== Fam170b, Family with sequence similarity 170 member B in Rattus norvegicus ==

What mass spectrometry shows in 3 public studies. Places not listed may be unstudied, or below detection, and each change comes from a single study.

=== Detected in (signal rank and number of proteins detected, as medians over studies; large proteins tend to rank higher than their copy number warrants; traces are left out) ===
- spermatids	rank 1600 of 4200 (1 study)
- testis	rank 1700 of 4400 (2 studies, 1600 to 1800)
- spermatocytes	rank 2100 of 4300 (1 study)

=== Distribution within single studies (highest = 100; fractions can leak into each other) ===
- testis 100

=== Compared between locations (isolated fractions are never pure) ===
- Rattus norvegicus | testis vs kidney | quantified only in testis (n=4)